# Methyl-accepting chemotaxis protein II (tar), Escherichia coli [P07017]

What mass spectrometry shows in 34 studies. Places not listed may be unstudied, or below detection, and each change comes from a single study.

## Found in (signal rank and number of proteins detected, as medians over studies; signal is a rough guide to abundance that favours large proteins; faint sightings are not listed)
  cultured cells: no. 510 of 1900 (28 studies, middle half 160 to 820)
  biofilm: no. 560 of 2100 (2 studies, 540 to 580)

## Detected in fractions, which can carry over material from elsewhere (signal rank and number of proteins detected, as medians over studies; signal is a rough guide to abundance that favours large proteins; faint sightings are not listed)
  cultured cells, inclusion bodies: no. 42 of 1100 (1 study)
  cultured cells, soluble high molecular weight fraction: no. 430 of 1800 (1 study)

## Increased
  TMN vs water control — biofilms of Escherichia coli strain Ec775 — 1.6× (n=4)
  periplasmic hGH production (DsbA signal peptide) vs empty vector — Escherichia coli W3110 Δrha cells carrying a rhamnose-inducible expression vector, grown in LB — 1.7× (n=3)
  hfq deletion vs wild type — Escherichia coli K-12 MG1655 cells grown in Gutnick minimal medium and nitrogen-starved for 24 h — 7.2× (n=3)
  nitroxoline-resistant mutant M7 vs wild type — Escherichia coli ATCC 25922 grown to early stationary phase in Mueller-Hinton broth — 2.8× (n=4)
  recA deletion vs wild type, both treated with ciprofloxacin — Escherichia coli ATCC 25922 cultures in LB medium — 1.6× (n=6)
  mnmA deletion vs wild type — Escherichia coli BW25113 cells grown anaerobically in LB with nitrate — 2.2× (n=3)
  argR deletion vs wild type, both in glucose plus casamino acids — Escherichia coli BW25113 cells grown in M9 minimal medium — quantified only in argR CAA (n=3)
  glucose plus casamino acids vs glucose only, argR deletion — Escherichia coli BW25113 cells grown in M9 minimal medium — 3.6× (n=3)

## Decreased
  90 min outgrowth vs stationary phase (0 min) — Escherichia coli K-12 cells growing in LB — 3.7× (n=2)
  reduced CM-AMP1 (sub-lethal) vs untreated — Escherichia coli K-12 cultures — 4.5× (n=5)
  nitroxoline-resistant mutant M10 vs wild type — Escherichia coli ATCC 25922 grown to early stationary phase in Mueller-Hinton broth — 11× (n=4)
  tusA deletion vs wild type — Escherichia coli BW25113 cells grown anaerobically in LB with nitrate — quantified only in wild type (n=3)
  tolC ybjP double deletion vs wild type, exponential phase — Escherichia coli BW25113 cells grown in Mueller Hinton broth, exponential phase — quantified only in WT exponential (n=3)
  tolC ybjP double deletion vs wild type, stationary phase — Escherichia coli BW25113 cells grown in Mueller Hinton broth, stationary phase — quantified only in WT stationary (n=3)
  tsp deletion vs wild type — Escherichia coli K-12 MG1655 cells in late stationary phase LB culture — 6.2× (n=3)